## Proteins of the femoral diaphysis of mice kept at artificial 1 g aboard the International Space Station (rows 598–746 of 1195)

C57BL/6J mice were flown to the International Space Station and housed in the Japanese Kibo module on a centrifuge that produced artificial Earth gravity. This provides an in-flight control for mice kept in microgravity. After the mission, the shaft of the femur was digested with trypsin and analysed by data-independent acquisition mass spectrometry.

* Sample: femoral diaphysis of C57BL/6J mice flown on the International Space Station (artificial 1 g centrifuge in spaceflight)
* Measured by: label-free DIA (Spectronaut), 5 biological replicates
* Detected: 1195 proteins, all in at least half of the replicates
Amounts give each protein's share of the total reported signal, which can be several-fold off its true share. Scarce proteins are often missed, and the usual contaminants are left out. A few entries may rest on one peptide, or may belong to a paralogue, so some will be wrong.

{"gene": "Pnp", "accession": "P23492", "protein": "Purine nucleoside phosphorylase", "abundance (ppm)": 22}
{"gene": "Tln1", "accession": "P26039", "protein": "Talin-1", "abundance (ppm)": 22}
{"gene": "Selenbp1", "accession": "P17563", "protein": "Methanethiol oxidase", "abundance (ppm)": 22}
{"gene": "Myoc", "accession": "O70624", "protein": "Myocilin", "abundance (ppm)": 22}
{"gene": "Apom", "accession": "Q9Z1R3", "protein": "Apolipoprotein M", "abundance (ppm)": 22}
{"gene": "Pgp", "accession": "Q8CHP8", "protein": "Glycerol-3-phosphate phosphatase", "abundance (ppm)": 22}
{"gene": "Fkbp2", "accession": "P45878", "protein": "Peptidyl-prolyl cis-trans isomerase FKBP2", "abundance (ppm)": 22}
{"gene": "Dld", "accession": "O08749", "protein": "Dihydrolipoyl dehydrogenase, mitochondrial", "abundance (ppm)": 22}
{"gene": "Eif4a3", "accession": "Q91VC3", "protein": "Eukaryotic initiation factor 4A-III", "abundance (ppm)": 22}
{"gene": "Tpd52l2", "accession": "Q9CYZ2", "protein": "Tumor protein D54", "abundance (ppm)": 22}
{"gene": "Fkbp9", "accession": "Q9Z247", "protein": "Peptidyl-prolyl cis-trans isomerase FKBP9", "abundance (ppm)": 22}
{"gene": "Cox7a2", "accession": "P48771", "protein": "Cytochrome c oxidase subunit 7A2, mitochondrial", "abundance (ppm)": 22}
{"gene": "Gatd3", "accession": "Q9D172", "protein": "Glutamine amidotransferase-like class 1 domain-containing protein 3, mitochondrial", "abundance (ppm)": 22}
{"gene": "Atp6v1a", "accession": "P50516", "protein": "V-type proton ATPase catalytic subunit A", "abundance (ppm)": 22}
{"gene": "Hmgb1", "accession": "P63158", "protein": "High mobility group protein B1", "abundance (ppm)": 21}
{"gene": "Rarres2", "accession": "Q9DD06", "protein": "Retinoic acid receptor responder protein 2", "abundance (ppm)": 21}
{"gene": "Nit2", "accession": "Q9JHW2", "protein": "Omega-amidase NIT2", "abundance (ppm)": 21}
{"gene": "Crip2", "accession": "Q9DCT8", "protein": "Cysteine-rich protein 2", "abundance (ppm)": 21}
{"gene": "Phpt1", "accession": "Q9DAK9", "protein": "14 kDa phosphohistidine phosphatase", "abundance (ppm)": 21}
{"gene": "Snrpg", "accession": "P62309", "protein": "Small nuclear ribonucleoprotein G", "abundance (ppm)": 21}
{"gene": "Rps3a", "accession": "P97351", "protein": "Small ribosomal subunit protein eS1", "abundance (ppm)": 21}
{"gene": "Ube2l3", "accession": "P68037", "protein": "Ubiquitin-conjugating enzyme E2 L3", "abundance (ppm)": 21}
{"gene": "Echs1", "accession": "Q8BH95", "protein": "Enoyl-CoA hydratase, mitochondrial", "abundance (ppm)": 20}
{"gene": "Phb2", "accession": "O35129", "protein": "Prohibitin-2", "abundance (ppm)": 20}
{"gene": "Kctd12", "accession": "Q6WVG3", "protein": "BTB/POZ domain-containing protein KCTD12", "abundance (ppm)": 20}
{"gene": "Col24a1", "accession": "Q30D77", "protein": "Collagen alpha-1(XXIV) chain", "abundance (ppm)": 20}
{"gene": "Dhx9", "accession": "O70133", "protein": "ATP-dependent RNA helicase A", "abundance (ppm)": 20}
{"gene": "Dlst", "accession": "Q9D2G2", "protein": "Dihydrolipoyllysine-residue succinyltransferase component of 2-oxoglutarate dehydrogenase complex, mitochondrial", "abundance (ppm)": 20}
{"gene": "Nsfl1c", "accession": "Q9CZ44", "protein": "NSFL1 cofactor p47", "abundance (ppm)": 20}
{"gene": "Lamp1", "accession": "P11438", "protein": "Lysosome-associated membrane glycoprotein 1", "abundance (ppm)": 20}
{"gene": "Ldhb", "accession": "P16125", "protein": "L-lactate dehydrogenase B chain", "abundance (ppm)": 20}
{"gene": "Psmd4", "accession": "O35226", "protein": "26S proteasome non-ATPase regulatory subunit 4", "abundance (ppm)": 20}
{"gene": "Hcls1", "accession": "P49710", "protein": "Hematopoietic lineage cell-specific protein", "abundance (ppm)": 20}
{"gene": "Tpp1", "accession": "O89023", "protein": "Tripeptidyl-peptidase 1", "abundance (ppm)": 19}
{"gene": "Cox6b1", "accession": "P56391", "protein": "Cytochrome c oxidase subunit 6B1", "abundance (ppm)": 19}
{"gene": "Rps13", "accession": "P62301", "protein": "Small ribosomal subunit protein uS15", "abundance (ppm)": 19}
{"gene": "Tcn2", "accession": "O88968", "protein": "Transcobalamin-2", "abundance (ppm)": 19}
{"gene": "Dynlrb1", "accession": "P62627", "protein": "Dynein light chain roadblock-type 1", "abundance (ppm)": 19}
{"gene": "Ndufa8", "accession": "Q9DCJ5", "protein": "NADH dehydrogenase [ubiquinone] 1 alpha subcomplex subunit 8", "abundance (ppm)": 19}
{"gene": "Ptbp1", "accession": "P17225", "protein": "Polypyrimidine tract-binding protein 1", "abundance (ppm)": 19}
{"gene": "Arpc5l", "accession": "Q9D898", "protein": "Actin-related protein 2/3 complex subunit 5-like protein", "abundance (ppm)": 19}
{"gene": "Snrpd2", "accession": "P62317", "protein": "Small nuclear ribonucleoprotein Sm D2", "abundance (ppm)": 19}
{"gene": "Tmpo", "accession": "Q61029", "protein": "Lamina-associated polypeptide 2, isoforms beta/delta/epsilon/gamma", "abundance (ppm)": 19}
{"gene": "Dnase1l3", "accession": "O55070", "protein": "Deoxyribonuclease gamma", "abundance (ppm)": 19}
{"gene": "Ldb3", "accession": "Q9JKS4", "protein": "LIM domain-binding protein 3", "abundance (ppm)": 19}
{"gene": "Rps17", "accession": "P63276", "protein": "Small ribosomal subunit protein eS17", "abundance (ppm)": 19}
{"gene": "G6pdx", "accession": "Q00612", "protein": "Glucose-6-phosphate 1-dehydrogenase X", "abundance (ppm)": 19}
{"gene": "Vdac2", "accession": "Q60930", "protein": "Non-selective voltage-gated ion channel VDAC2", "abundance (ppm)": 19}
{"gene": "Chchd2", "accession": "Q9D1L0", "protein": "Coiled-coil-helix-coiled-coil-helix domain-containing protein 2", "abundance (ppm)": 19}
{"gene": "Idh3a", "accession": "Q9D6R2", "protein": "Isocitrate dehydrogenase [NAD] subunit alpha, mitochondrial", "abundance (ppm)": 19}
{"gene": "Timm13", "accession": "P62075", "protein": "Mitochondrial import inner membrane translocase subunit Tim13", "abundance (ppm)": 19}
{"gene": "Cp", "accession": "Q61147", "protein": "Ceruloplasmin", "abundance (ppm)": 19}
{"gene": "Tufm", "accession": "Q8BFR5", "protein": "Elongation factor Tu, mitochondrial", "abundance (ppm)": 19}
{"gene": "Rpl23a", "accession": "P62751", "protein": "Large ribosomal subunit protein uL23", "abundance (ppm)": 18}
{"gene": "Pfdn2", "accession": "O70591", "protein": "Prefoldin subunit 2", "abundance (ppm)": 18}
{"gene": "Oxct1", "accession": "Q9D0K2", "protein": "Succinyl-CoA:3-ketoacid coenzyme A transferase 1, mitochondrial", "abundance (ppm)": 18}
{"gene": "Hcfc1", "accession": "Q61191", "protein": "Host cell factor 1", "abundance (ppm)": 18}
{"gene": "Pygm", "accession": "Q9WUB3", "protein": "Glycogen phosphorylase, muscle form", "abundance (ppm)": 18}
{"gene": "Spr", "accession": "Q64105", "protein": "Sepiapterin reductase", "abundance (ppm)": 18}
{"gene": "Ppa1", "accession": "Q9D819", "protein": "Inorganic pyrophosphatase", "abundance (ppm)": 18}
{"gene": "Mapre1", "accession": "Q61166", "protein": "Microtubule-associated protein RP/EB family member 1", "abundance (ppm)": 18}
{"gene": "Ctsc", "accession": "P97821", "protein": "Dipeptidyl peptidase 1", "abundance (ppm)": 18}
{"gene": "Vit", "accession": "Q8VHI5", "protein": "Vitrin", "abundance (ppm)": 18}
{"gene": "Hexa", "accession": "P29416", "protein": "Beta-hexosaminidase subunit alpha", "abundance (ppm)": 18}
{"gene": "Napa", "accession": "Q9DB05", "protein": "Alpha-soluble NSF attachment protein", "abundance (ppm)": 18}
{"gene": "Ndufb10", "accession": "Q9DCS9", "protein": "NADH dehydrogenase [ubiquinone] 1 beta subcomplex subunit 10", "abundance (ppm)": 18}
{"gene": "Col6a2", "accession": "Q02788", "protein": "Collagen alpha-2(VI) chain", "abundance (ppm)": 18}
{"gene": "Snrpc", "accession": "Q62241", "protein": "U1 small nuclear ribonucleoprotein C", "abundance (ppm)": 18}
{"gene": "Txnl1", "accession": "Q8CDN6", "protein": "Thioredoxin-like protein 1", "abundance (ppm)": 18}
{"gene": "Cct5", "accession": "P80316", "protein": "T-complex protein 1 subunit epsilon", "abundance (ppm)": 18}
{"gene": "C1qtnf5", "accession": "Q8K479", "protein": "Complement C1q tumor necrosis factor-related protein 5", "abundance (ppm)": 18}
{"gene": "Raly", "accession": "Q64012", "protein": "RNA-binding protein Raly", "abundance (ppm)": 18}
{"gene": "Atp5if1", "accession": "O35143", "protein": "ATPase inhibitor, mitochondrial", "abundance (ppm)": 18}
{"gene": "Mydgf", "accession": "Q9CPT4", "protein": "Myeloid-derived growth factor", "abundance (ppm)": 17}
{"gene": "Ywhah", "accession": "P68510", "protein": "14-3-3 protein eta", "abundance (ppm)": 17}
{"gene": "F7", "accession": "P70375", "protein": "Coagulation factor VII", "abundance (ppm)": 17}
{"gene": "Rpl27a", "accession": "P14115", "protein": "Large ribosomal subunit protein uL15", "abundance (ppm)": 17}
{"gene": "Sdcbp", "accession": "O08992", "protein": "Syntenin-1", "abundance (ppm)": 17}
{"gene": "Dynll1", "accession": "P63168", "protein": "Dynein light chain 1, cytoplasmic", "abundance (ppm)": 17}
{"gene": "Abhd14b", "accession": "Q8VCR7", "protein": "Putative protein-lysine deacylase ABHD14B", "abundance (ppm)": 17}
{"gene": "Dbnl", "accession": "Q62418", "protein": "Drebrin-like protein", "abundance (ppm)": 17}
{"gene": "Cspg4", "accession": "Q8VHY0", "protein": "Chondroitin sulfate proteoglycan 4", "abundance (ppm)": 17}
{"gene": "Hnrnph2", "accession": "P70333", "protein": "Heterogeneous nuclear ribonucleoprotein H2", "abundance (ppm)": 17}
{"gene": "Tpm3", "accession": "P21107", "protein": "Tropomyosin alpha-3 chain", "abundance (ppm)": 17}
{"gene": "Zyx", "accession": "Q62523", "protein": "Zyxin", "abundance (ppm)": 16}
{"gene": "Ppp2cb", "accession": "P62715", "protein": "Serine/threonine-protein phosphatase 2A catalytic subunit beta isoform", "abundance (ppm)": 16}
{"gene": "Sptan1", "accession": "P16546", "protein": "Spectrin alpha chain, non-erythrocytic 1", "abundance (ppm)": 16}
{"gene": "Esd", "accession": "Q9R0P3", "protein": "S-formylglutathione hydrolase", "abundance (ppm)": 16}
{"gene": "Mapk1", "accession": "P63085", "protein": "Mitogen-activated protein kinase 1", "abundance (ppm)": 16}
{"gene": "Rac2", "accession": "Q05144", "protein": "Ras-related C3 botulinum toxin substrate 2", "abundance (ppm)": 16}
{"gene": "Nrp2", "accession": "O35375", "protein": "Neuropilin-2", "abundance (ppm)": 16}
{"gene": "Rps7", "accession": "P62082", "protein": "Small ribosomal subunit protein eS7", "abundance (ppm)": 16}
{"gene": "Cxcl12", "accession": "P40224", "protein": "Stromal cell-derived factor 1", "abundance (ppm)": 16}
{"gene": "H2ac21", "accession": "Q64522", "protein": "Histone H2A type 2-B", "abundance (ppm)": 16}
{"gene": "Arcn1", "accession": "Q5XJY5", "protein": "Coatomer subunit delta", "abundance (ppm)": 16}
{"gene": "Cnn2", "accession": "Q08093", "protein": "Calponin-2", "abundance (ppm)": 16}
{"gene": "Map4", "accession": "P27546", "protein": "Microtubule-associated protein 4", "abundance (ppm)": 16}
{"gene": "Serpinf2", "accession": "Q61247", "protein": "Alpha-2-antiplasmin", "abundance (ppm)": 16}
{"gene": "Rps29", "accession": "P62274", "protein": "Small ribosomal subunit protein uS14", "abundance (ppm)": 16}
{"gene": "Fkbp4", "accession": "P30416", "protein": "Peptidyl-prolyl cis-trans isomerase FKBP4", "abundance (ppm)": 16}
{"gene": "Srm", "accession": "Q64674", "protein": "Spermidine synthase", "abundance (ppm)": 16}
{"gene": "Arl3", "accession": "Q9WUL7", "protein": "ADP-ribosylation factor-like protein 3", "abundance (ppm)": 16}
{"gene": "Myh4", "accession": "Q5SX39", "protein": "Myosin-4", "abundance (ppm)": 16}
{"gene": "Tardbp", "accession": "Q921F2", "protein": "TAR DNA-binding protein 43", "abundance (ppm)": 16}
{"gene": "Rpl31", "accession": "P62900", "protein": "Large ribosomal subunit protein eL31", "abundance (ppm)": 15}
{"gene": "Pdlim5", "accession": "Q8CI51", "protein": "PDZ and LIM domain protein 5", "abundance (ppm)": 15}
{"gene": "Psmd9", "accession": "Q9CR00", "protein": "26S proteasome non-ATPase regulatory subunit 9", "abundance (ppm)": 15}
{"gene": "Oat", "accession": "P29758", "protein": "Ornithine aminotransferase, mitochondrial", "abundance (ppm)": 15}
{"gene": "Thnsl1", "accession": "Q8BH55", "protein": "Threonine synthase-like 1", "abundance (ppm)": 15}
{"gene": "Ptpa", "accession": "P58389", "protein": "Serine/threonine-protein phosphatase 2A activator", "abundance (ppm)": 15}
{"gene": "Uqcrq", "accession": "Q9CQ69", "protein": "Cytochrome b-c1 complex subunit 8", "abundance (ppm)": 15}
{"gene": "Psmb7", "accession": "P70195", "protein": "Proteasome subunit beta type-7", "abundance (ppm)": 15}
{"gene": "Pnkp", "accession": "Q9JLV6", "protein": "Bifunctional polynucleotide phosphatase/kinase", "abundance (ppm)": 15}
{"gene": "Serpinb6", "accession": "Q60854", "protein": "Serpin B6", "abundance (ppm)": 15}
{"gene": "Arpc5", "accession": "Q9CPW4", "protein": "Actin-related protein 2/3 complex subunit 5", "abundance (ppm)": 14}
{"gene": "Scgb1a1", "accession": "Q06318", "protein": "Uteroglobin", "abundance (ppm)": 14}
{"gene": "Gpd1", "accession": "P13707", "protein": "Glycerol-3-phosphate dehydrogenase [NAD(+)], cytoplasmic", "abundance (ppm)": 14}
{"gene": "H1-1", "accession": "P43275", "protein": "Histone H1.1", "abundance (ppm)": 14}
{"gene": "Clic4", "accession": "Q9QYB1", "protein": "Chloride intracellular channel protein 4", "abundance (ppm)": 14}
{"gene": "Ganab", "accession": "Q8BHN3", "protein": "Neutral alpha-glucosidase AB", "abundance (ppm)": 14}
{"gene": "Eif3f", "accession": "Q9DCH4", "protein": "Eukaryotic translation initiation factor 3 subunit F", "abundance (ppm)": 14}
{"gene": "Gsto1", "accession": "O09131", "protein": "Glutathione S-transferase omega-1", "abundance (ppm)": 14}
{"gene": "Npm1", "accession": "Q61937", "protein": "Nucleophosmin", "abundance (ppm)": 14}
{"gene": "Itgav", "accession": "P43406", "protein": "Integrin alpha-V", "abundance (ppm)": 14}
{"gene": "Snrpf", "accession": "P62307", "protein": "Small nuclear ribonucleoprotein F", "abundance (ppm)": 14}
{"gene": "Dag1", "accession": "Q62165", "protein": "Dystroglycan 1", "abundance (ppm)": 14}
{"gene": "Itih3", "accession": "Q61704", "protein": "Inter-alpha-trypsin inhibitor heavy chain H3", "abundance (ppm)": 13}
{"gene": "Slc25a5", "accession": "P51881", "protein": "ADP/ATP translocase 2", "abundance (ppm)": 13}
{"gene": "Gpi", "accession": "P06745", "protein": "Glucose-6-phosphate isomerase", "abundance (ppm)": 13}
{"gene": "Gm2a", "accession": "Q60648", "protein": "Ganglioside GM2 activator", "abundance (ppm)": 13}
{"gene": "Dcps", "accession": "Q9DAR7", "protein": "m7GpppX diphosphatase", "abundance (ppm)": 13}
{"gene": "Ak2", "accession": "Q9WTP6", "protein": "Adenylate kinase 2, mitochondrial", "abundance (ppm)": 13}
{"gene": "Dlat", "accession": "Q8BMF4", "protein": "Dihydrolipoyllysine-residue acetyltransferase component of pyruvate dehydrogenase complex, mitochondrial", "abundance (ppm)": 13}
{"gene": "Srl", "accession": "Q7TQ48", "protein": "Sarcalumenin", "abundance (ppm)": 13}
{"gene": "Vat1", "accession": "Q62465", "protein": "Synaptic vesicle membrane protein VAT-1 homolog", "abundance (ppm)": 13}
{"gene": "Ctbp1", "accession": "O88712", "protein": "C-terminal-binding protein 1", "abundance (ppm)": 13}
{"gene": "Csnk2a1", "accession": "Q60737", "protein": "Casein kinase II subunit alpha", "abundance (ppm)": 13}
{"gene": "Pa2g4", "accession": "P50580", "protein": "Proliferation-associated protein 2G4", "abundance (ppm)": 13}
{"gene": "Hint1", "accession": "P70349", "protein": "Adenosine 5'-monophosphoramidase HINT1", "abundance (ppm)": 13}
{"gene": "Pck2", "accession": "Q8BH04", "protein": "Phosphoenolpyruvate carboxykinase [GTP], mitochondrial", "abundance (ppm)": 13}
{"gene": "Plod2", "accession": "Q9R0B9", "protein": "Procollagen-lysine,2-oxoglutarate 5-dioxygenase 2", "abundance (ppm)": 13}
{"gene": "Prap1", "accession": "Q80XD8", "protein": "Proline-rich acidic protein 1", "abundance (ppm)": 13}
{"gene": "Hadha", "accession": "Q8BMS1", "protein": "Trifunctional enzyme subunit alpha, mitochondrial", "abundance (ppm)": 13}
{"gene": "Rplp0", "accession": "P14869", "protein": "Large ribosomal subunit protein uL10", "abundance (ppm)": 13}
{"gene": "Cpox", "accession": "P36552", "protein": "Oxygen-dependent coproporphyrinogen-III oxidase, mitochondrial", "abundance (ppm)": 13}
{"gene": "Erh", "accession": "P84089", "protein": "Enhancer of rudimentary homolog", "abundance (ppm)": 13}
{"gene": "Snrpe", "accession": "P62305", "protein": "Small nuclear ribonucleoprotein E", "abundance (ppm)": 13}
{"gene": "Eif4h", "accession": "Q9WUK2", "protein": "Eukaryotic translation initiation factor 4H", "abundance (ppm)": 13}
{"gene": "Slit3", "accession": "Q9WVB4", "protein": "Slit homolog 3 protein", "abundance (ppm)": 13}